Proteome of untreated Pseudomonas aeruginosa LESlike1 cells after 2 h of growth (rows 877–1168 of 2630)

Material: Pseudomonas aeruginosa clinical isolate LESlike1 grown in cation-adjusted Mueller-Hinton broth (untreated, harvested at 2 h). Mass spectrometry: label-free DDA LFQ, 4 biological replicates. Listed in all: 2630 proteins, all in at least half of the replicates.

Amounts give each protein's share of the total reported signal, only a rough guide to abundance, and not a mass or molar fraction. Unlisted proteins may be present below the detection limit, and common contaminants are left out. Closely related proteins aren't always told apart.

| Gene | Protein name | Abundance (ppm) |
| --- | --- | --- |
| morB | Morphinone reductase | 100 |
| PA1171 | Probable transglycolase | 100 |
| rlmB | 23S rRNA (guanosine-2'-O-)-methyltransferase RlmB | 100 |
| PA5303 | RidA family protein | 100 |
| PA4961 | Histidine kinase | 100 |
| PA0020 | LysM domain-containing protein | 100 |
| PA4558 | Peptidyl-prolyl cis-trans isomerase | 100 |
| argA | Amino-acid acetyltransferase | 100 |
| PA5130 | Rhodanese domain-containing protein | 100 |
| PA5464 | Uncharacterized protein | 100 |
| pdxH | Pyridoxine/pyridoxamine 5'-phosphate oxidase | 100 |
| ccoP2 | Cbb3-type cytochrome c oxidase subunit | 100 |
| PA2529 | TldD/PmbA family protein | 100 |
| fimX | FimX | 100 |
| cheR1 | Chemotaxis protein methyltransferase 1 | 100 |
| hcp1 | Protein hcp1 | 100 |
| anr | Transcriptional activator protein anr | 100 |
| mpl | UDP-N-acetylmuramate--L-alanyl-gamma-D-glutamyl-meso-2,6-diaminoheptandioate ligase | 100 |
| PA0364 | Probable oxidoreductase | 100 |
| PA3466 | Probable ATP-dependent RNA helicase | 100 |
| coaD | Phosphopantetheine adenylyltransferase | 100 |
| PA3453 | UPF0502 protein PA3453 | 100 |
| metY | Homocysteine synthase | 100 |
| PA3753 | Uncharacterized protein PA3753 | 100 |
| PA0335 | Histidinol-phosphatase | 99 |
| spuB | Probable glutamine synthetase | 99 |
| rph | Ribonuclease PH | 99 |
| PA4180 | Probable acetolactate synthase large subunit | 99 |
| uup | ATP-binding protein Uup | 99 |
| PA1749 | N-acetyltransferase domain-containing protein | 99 |
| aspP | ADP-ribose pyrophosphatase | 98 |
| UPI0003D65A88 |  | 98 |
| PA4796 | Glycine cleavage system protein H | 98 |
| fimW | Cyclic-di-GMP receptor FimW | 98 |
| opgH | Glucans biosynthesis glucosyltransferase H | 98 |
| astE | Succinylglutamate desuccinylase | 97 |
| PA1203 | Peroxiredoxin | 97 |
| gcvT2 | aminomethyltransferase | 97 |
| PA3983 | Magnesium and cobalt efflux protein CorC | 97 |
| ccpA | Cytochrome c551 peroxidase | 96 |
| hslV | ATP-dependent protease subunit HslV | 96 |
| PA0314 | L-cysteine transporter of ABC system FliY | 96 |
| cysP | Thiosulfate-binding protein | 96 |
| ggt | Glutathione hydrolase proenzyme | 96 |
| minC | Probable septum site-determining protein MinC | 96 |
| PA0793 | 2-methylaconitate cis-trans isomerase PrpF | 96 |
| PA3852 | GST N-terminal domain-containing protein | 95 |
| PA3849 | Nucleoid-associated protein PA3849 | 95 |
| oprH | PhoP/Q and low Mg2+ inducible outer membrane protein H1 | 95 |
| trhO | tRNA uridine(34) hydroxylase | 94 |
| PA2378 | Probable aldehyde dehydrogenase | 94 |
| mutL | DNA mismatch repair protein MutL | 94 |
| PA0961 | Probable cold-shock protein | 94 |
| PA4642 | Aminopeptidase | 94 |
| ccoN1 | cytochrome-c oxidase | 94 |
| mtnD | Acireductone dioxygenase | 94 |
| ccoO1 | Cytochrome c oxidase, cbb3-type, CcoO subunit | 93 |
| PA0587 | UPF0229 protein PA0587 | 93 |
| PA5190 | Probable nitroreductase | 93 |
| PA3659 | Probable aminotransferase | 93 |
| metXS | Homoserine O-succinyltransferase | 93 |
| PA1048 | Probable outer membrane protein | 92 |
| liuC | 3-methylglutaconyl-CoA hydratase | 92 |
| PA4440 | Thioesterase domain-containing protein | 92 |
| ubiB | Probable protein kinase UbiB | 92 |
| PA5441 | Outer membrane assembly lipoprotein YfiO | 91 |
| mfd | Transcription-repair-coupling factor | 91 |
| coq7 | 3-demethoxyubiquinol 3-hydroxylase | 90 |
| PA2900 | Probable outer membrane protein | 90 |
| lnt | Apolipoprotein N-acyltransferase | 90 |
| PA1821 | Probable enoyl-CoA hydratase/isomerase | 90 |
| uvrD | DNA helicase II | 89 |
| gor | Glutathione reductase | 89 |
| PA3992 | Lytic murein transglycosylase | 89 |
| prpD | 2-methylcitrate dehydratase | 89 |
| pfpI | Protease PfpI | 89 |
| PA5343 | NAD-dependent epimerase/dehydratase domain-containing protein | 89 |
| pyrD | Dihydroorotate dehydrogenase (quinone) | 89 |
| ubiG | Ubiquinone biosynthesis O-methyltransferase | 88 |
| pmpR | Transcriptional regulatory protein PmpR | 88 |
| pta | Phosphate acetyltransferase | 88 |
| uvrB | UvrABC system protein B | 88 |
| PA4778 | Uncharacterized HTH-type transcriptional regulator PA4778 | 87 |
| tatA | Sec-independent protein translocase protein TatA | 87 |
| pilM | Type IV pilus inner membrane component PilM | 87 |
| cysE | serine O-acetyltransferase | 87 |
| kdsD | Arabinose 5-phosphate isomerase KdsD | 87 |
| PA0469 | PPM-type phosphatase domain-containing protein | 86 |
| kynB | Kynurenine formamidase | 86 |
| cbpD | Chitin-binding protein CbpD | 86 |
| apeB | Probable M18 family aminopeptidase 2 | 86 |
| PA2199 | Probable dehydrogenase | 85 |
| estA | Esterase EstA | 85 |
| xpt | Xanthine phosphoribosyltransferase | 85 |
| PA3931 | Methionine ABC transporter substrate-binding protein | 85 |
| atuF | Biotin carboxylase | 84 |
| PA3819 | Glycine zipper 2TM domain-containing protein | 84 |
| PA4465 | Nucleotide-binding protein PA4465 | 84 |
| PA0759 | Folate-binding protein | 83 |
| PA3798 | Probable aminotransferase | 83 |
| cysD | Sulfate adenylyltransferase subunit 2 | 83 |
| hemH | Ferrochelatase | 82 |
| bioF | 8-amino-7-oxononanoate synthase | 82 |
| mscL | Large-conductance mechanosensitive channel | 82 |
| rpoN | RNA polymerase sigma-54 factor | 82 |
| PA5153 | Amino acid (Lysine/arginine/ornithine/histidine/octopine) ABC transporter periplasmic binding protein | 82 |
| PA3347 | STAS domain-containing protein | 81 |
| PA3020 | Probable soluble lytic transglycosylase | 81 |
| PA4336 | DJ-1/PfpI domain-containing protein | 81 |
| PA2798 | Probable two-component response regulator | 81 |
| trpC | Indole-3-glycerol phosphate synthase | 81 |
| osmC | Osmotically inducible protein OsmC | 80 |
| hisF1 | Imidazole glycerol phosphate synthase subunit hisF1 | 80 |
| PA4445 | GTP cyclohydrolase 1 type 2 homolog | 80 |
| sseA | Probable 3-mercaptopyruvate sulfurtransferase | 79 |
| PA4685 | Chromosome partitioning protein | 79 |
| xcpQ | Secretin XcpQ | 79 |
| UPI000188FEA1 |  | 79 |
| pyrF | Orotidine 5'-phosphate decarboxylase | 78 |
| rlmN | Dual-specificity RNA methyltransferase RlmN | 78 |
| fumC2 | Fumarate hydratase class II 2 | 78 |
| PA3256 | Probable oxidoreductase | 78 |
| PA3208 | Putative NAD(P)H nitroreductase | 78 |
| PA1127 | Probable oxidoreductase | 78 |
| nmoR | HTH-type transcriptional regulator NmoR | 78 |
| PA3675 | DUF4197 domain-containing protein | 78 |
| PA3925 | Probable acyl-CoA thiolase | 78 |
| rhdA | Thiosulfate sulfurtransferase | 78 |
| cheZ | Protein phosphatase CheZ | 78 |
| thiC | Phosphomethylpyrimidine synthase | 78 |
| dctP | C4-dicarboxylate-binding periplasmic protein DctP | 77 |
| mnmG | tRNA uridine 5-carboxymethylaminomethyl modification enzyme MnmG | 77 |
| PA5317 | Probable binding protein component of ABC dipeptide transporter | 77 |
| PA4872 | Oxaloacetate decarboxylase | 77 |
| nadA | Quinolinate synthase | 77 |
| dnaB | Replicative DNA helicase | 76 |
| PA3965 | Probable transcriptional regulator | 76 |
| surE | 5'-nucleotidase SurE | 76 |
| pdxJ | Pyridoxine 5'-phosphate synthase | 76 |
| aroQ1 | 3-dehydroquinate dehydratase 1 | 75 |
| ppx | Exopolyphosphatase | 75 |
| PA1440 | YecA family protein | 75 |
| PA0660 | Uncharacterized protein | 75 |
| PA4972 | DUF3298 domain-containing protein | 74 |
| PA4899 | Probable aldehyde dehydrogenase | 74 |
| rpe | Ribulose-phosphate 3-epimerase | 74 |
| engB | Probable GTP-binding protein EngB | 74 |
| PA1766 | ATP-grasp domain-containing protein | 74 |
| ribA | GTP cyclohydrolase-2 | 74 |
| PA1228 | Uncharacterized protein | 74 |
| pilG | Protein PilG | 74 |
| pqsH | 2-heptyl-3-hydroxy-4(1H)-quinolone synthase | 74 |
| PA3173 | Probable short-chain dehydrogenase | 73 |
| amgS | histidine kinase | 73 |
| nadC | Nicotinate-nucleotide pyrophosphorylase [carboxylating] | 73 |
| PA0758 | HDOD domain-containing protein | 73 |
| ackA | Acetate kinase | 73 |
| alkT | Rubredoxin-NAD(+) reductase | 73 |
| xseB | Exodeoxyribonuclease 7 small subunit | 72 |
| PA5001 | Spore protein YkvP/CgeB glycosyl transferase-like domain-containing protein | 72 |
| darP | Dual-action ribosomal maturation protein DarP | 72 |
| PA2957 | Probable transcriptional regulator | 72 |
| PA1597 | Dienelactone hydrolase domain-containing protein | 72 |
| PA4606 | CstA N-terminal domain-containing protein | 72 |
| UPI00000BF31E |  | 71 |
| PA3455 | Polyphosphate:AMP phosphotransferase | 71 |
| wspA | Probable chemotaxis transducer | 71 |
| PA2902 | Solute-binding protein family 3/N-terminal domain-containing protein | 71 |
| pntB | NAD(P) transhydrogenase subunit beta | 71 |
| hisC1 | Histidinol-phosphate aminotransferase 1 | 71 |
| PA0055 | DUF1993 domain-containing protein | 71 |
| lpxD | UDP-3-O-acylglucosamine N-acyltransferase | 70 |
| dnaQ | DNA polymerase III subunit epsilon | 70 |
| PA3732 | DUF2170 family protein | 70 |
| dbpA | RNA helicase DbpA | 70 |
| PA0840 | Probable oxidoreductase | 70 |
| PA4394 | Small-conductance mechanosensitive channel | 69 |
| PA1140 | Cupin type-2 domain-containing protein | 69 |
| UPI00036E60EB |  | 69 |
| nirS | Nitrite reductase | 69 |
| PA4699 | Uncharacterized protein | 69 |
| trmA | tRNA/tmRNA (uracil-C(5))-methyltransferase | 69 |
| PA5301 | Probable transcriptional regulator | 68 |
| PA3567 | Zinc-type alcohol dehydrogenase-like protein | 68 |
| acsA2 | Acetyl-coenzyme A synthetase 2 | 68 |
| PA4636 | Phospholipid/glycerol acyltransferase domain-containing protein | 68 |
| clpP2 | ATP-dependent Clp protease proteolytic subunit 2 | 68 |
| PA3225 | Probable transcriptional regulator | 68 |
| lexA | LexA repressor | 68 |
| PA0547 | Probable transcriptional regulator | 68 |
| PA3017 | Universal stress protein | 67 |
| PA3110 | SPOR domain-containing protein | 67 |
| PA2817 | Dehydrogenase | 67 |
| PA4063 | DUF2796 domain-containing protein | 67 |
| PA3848 | C4-dicarboxylate ABC transporter substrate-binding protein | 67 |
| PA4798 | UPF0157 protein PA4798 | 67 |
| PA0354 | Uncharacterized protein | 66 |
| tlpQ | Methyl-accepting chemotaxis protein TlpQ | 66 |
| fklB | Peptidyl-prolyl cis-trans isomerase | 65 |
| PA4058 | Lipoprotein | 65 |
| PA4456 | Intermembrane phospholipid transport system ATP-binding protein MlaF | 65 |
| thiI | tRNA sulfurtransferase | 65 |
| PA5004 | Probable glycosyl transferase | 64 |
| rmlD | dTDP-4-dehydrorhamnose reductase | 64 |
| pcm | Protein-L-isoaspartate O-methyltransferase | 64 |
| hemF | Oxygen-dependent coproporphyrinogen-III oxidase | 64 |
| murG | UDP-N-acetylglucosamine--N-acetylmuramyl-(pentapeptide) pyrophosphoryl-undecaprenol N-acetylglucosamine transferase | 64 |
| PA0542 | DUF1090 domain-containing protein | 63 |
| PA2875 | AAA family ATPase | 63 |
| phoU | Phosphate-specific transport system accessory protein PhoU homolog | 63 |
| PA3535 | Probable serine protease | 63 |
| kdsB | 3-deoxy-manno-octulosonate cytidylyltransferase | 63 |
| mrcA | Penicillin-binding protein 1A | 63 |
| PA4657 | Renalase | 63 |
| dapE | Succinyl-diaminopimelate desuccinylase | 63 |
| ibpA | Heat-shock protein IbpA | 63 |
| rnt | Ribonuclease T | 63 |
| PA2560 | Uncharacterized protein | 63 |
| gmk | Guanylate kinase | 62 |
| mtnA | Methylthioribose-1-phosphate isomerase | 62 |
| PA2331 | Carboxymuconolactone decarboxylase-like domain-containing protein | 62 |
| pigA | Heme oxygenase PigA | 62 |
| bolA | Morphogene protein BolA | 61 |
| PA4989 | Probable transcriptional regulator | 61 |
| PA5422 | Putative glucose-6-phosphate 1-epimerase | 61 |
| gshA | Glutamate--cysteine ligase | 60 |
| ctpM | Methyl-accepting chemotaxis protein CtpM | 60 |
| cmk | Cytidylate kinase | 60 |
| PA2983 | Probable tolQ-type transport protein | 60 |
| PA4078 | Probable nonribosomal peptide synthetase | 60 |
| iscA | Iron-binding protein IscA | 60 |
| PA1571 | Multifunctional fatty acid oxidation complex subunit alpha | 60 |
| thyA | Thymidylate synthase | 59 |
| rimM | Ribosome maturation factor RimM | 59 |
| fliN | Flagellar motor switch protein FliN | 59 |
| PA4611 | DUF465 domain-containing protein | 59 |
| PA0034 | Putative transcriptional regulator | 59 |
| PA3723 | Probable FMN oxidoreductase | 59 |
| gcvT | Aminomethyltransferase | 59 |
| PA0068 | Uncharacterized protein | 59 |
| PA2462 | Filamentous haemagglutinin FhaB/tRNA nuclease CdiA-like TPS domain-containing protein | 59 |
| fabF2 | 3-oxoacyl-[acyl-carrier-protein] synthase 2 | 58 |
| PA2776 | FAD dependent oxidoreductase domain-containing protein | 58 |
| PA1005 | Putative beta-barrel assembly-enhancing protease | 58 |
| rsmH | Ribosomal RNA small subunit methyltransferase H | 58 |
| PA4889 | Probable oxidoreductase | 58 |
| rnc | Ribonuclease 3 | 58 |
| PA4785 | Probable acyl-CoA thiolase | 58 |
| PA4292 | Phosphate transporter | 57 |
| PA3664 | ArsC family reductase | 57 |
| acyP | Acylphosphatase | 57 |
| rnhB | Ribonuclease HII | 57 |
| msrB | Peptide methionine sulfoxide reductase MsrB | 57 |
| PA2971 | Large ribosomal RNA subunit accumulation protein YceD | 57 |
| PA4387 | Membrane protein FxsA | 57 |
| soj | Chromosome partitioning protein Soj | 56 |
| PA0045 | Curli production assembly/transport component CsgG | 56 |
| PA2111 | Carboxyltransferase domain-containing protein | 56 |
| rsmI | Ribosomal RNA small subunit methyltransferase I | 56 |
| PA4991 | Probable FAD-dependent oxidoreductase PA4991 | 56 |
| dapF | Diaminopimelate epimerase | 56 |
| lpxB | Lipid-A-disaccharide synthase | 56 |
| arnT | Undecaprenyl phosphate-alpha-4-amino-4-deoxy-L-arabinose arabinosyl transferase | 56 |
| PA1226 | Probable transcriptional regulator | 56 |
| PA3297 | RNA helicase | 56 |
| PA4458 | 3-deoxy-D-manno-octulosonate 8-phosphate phosphatase KdsC | 55 |
| PA2699 | Amidohydrolase 3 domain-containing protein | 55 |
| fdhE | Protein FdhE homolog | 55 |
| ihfA | Integration host factor subunit alpha | 55 |
| PA5052 | SPOR domain-containing protein | 55 |
| PA4715 | Probable aminotransferase | 55 |
| nrdJb | ribonucleoside-diphosphate reductase | 55 |
| PA3967 | Globin domain-containing protein | 54 |
| PA5414 | Uncharacterized protein | 54 |
| tusD | Sulfurtransferase TusD homolog | 54 |
| srkA | Stress response kinase A | 54 |
| PA1654 | Probable aminotransferase | 54 |
| PA1033 | Probable glutathione S-transferase | 54 |
| radA | DNA repair protein RadA | 53 |
| fabI | Enoyl-[acyl-carrier-protein] reductase [NADH] FabI | 53 |
| yfiB | Outer-membrane lipoprotein YfiB | 53 |
| motA | Chemotaxis protein MotA | 53 |
| PA2821 | Probable glutathione S-transferase | 53 |
| PA5530 | Probable MFS dicarboxylate transporter | 53 |
| PA1494 | Mucoidy inhibitor MuiA | 53 |
| kdpC | Potassium-transporting ATPase KdpC subunit | 53 |
| PA0754 | Tripartite tricarboxylate transporter substrate binding protein | 52 |
| bioD | ATP-dependent dethiobiotin synthetase BioD | 52 |
| PA4714 | DUF411 domain-containing protein | 52 |
| PA4717 | Neutral zinc metallopeptidase | 52 |
| PA3787 | M23 family metallopeptidase | 52 |
| bioC | Malonyl-[acyl-carrier protein] O-methyltransferase | 52 |